# emc2 (ER membrane protein complex subunit 2), Danio rerio [Q6TGY8]

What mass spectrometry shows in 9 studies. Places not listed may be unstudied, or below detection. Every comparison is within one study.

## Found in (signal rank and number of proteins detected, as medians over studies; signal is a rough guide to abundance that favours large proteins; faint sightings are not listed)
* retina [#650 of 1300 (1 study)]
* brain [#510 of 800 (1 study)]
* larval trunk [#1800 of 5700 (1 study)]
* endothelial cells [#1300 of 2000 (1 study)]
* embryo [#2600 of 7700 (1 study)]
* PAC2 cells [#2400 of 6400 (1 study)]
* ventricle [#2400 of 5000 (1 study)]
* atrium [#2500 of 5300 (1 study)]
* larva [#2700 of 6000 (1 study)]
* eye [#1900 of 2700 (1 study)]